gamma-Carboxyglutamic acid

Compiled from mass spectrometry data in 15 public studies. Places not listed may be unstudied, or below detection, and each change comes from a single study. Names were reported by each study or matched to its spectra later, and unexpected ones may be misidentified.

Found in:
- blood plasma (Homo sapiens)  8 studies
- urine (Homo sapiens)  2 studies
- skeletal muscle (Bos taurus)  1 study
- liver (Homo sapiens)  1 study
- T cells (Homo sapiens)  1 study
- IMR-90 cells (Homo sapiens)  1 study
- blood plasma (Rattus norvegicus)  1 study